CHLRE_11g477300v5 (Phosphatase PP2A regulatory subunit A/Splicing factor 3B subunit 1-like HEAT repeat domain-containing protein) in Chlamydomonas reinhardtii

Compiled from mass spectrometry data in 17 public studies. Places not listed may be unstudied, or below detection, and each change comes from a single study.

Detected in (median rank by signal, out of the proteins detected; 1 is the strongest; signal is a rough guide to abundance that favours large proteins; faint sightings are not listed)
cultured cells — no. 370 of 2300 (15 studies, middle half 340 to 570)

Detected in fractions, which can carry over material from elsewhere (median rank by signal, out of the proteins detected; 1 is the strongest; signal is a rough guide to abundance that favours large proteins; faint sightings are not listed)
cultured cells, membranes — no. 180 of 1800 (1 study)
cultured cells, thylakoids — no. 400 of 2200 (1 study)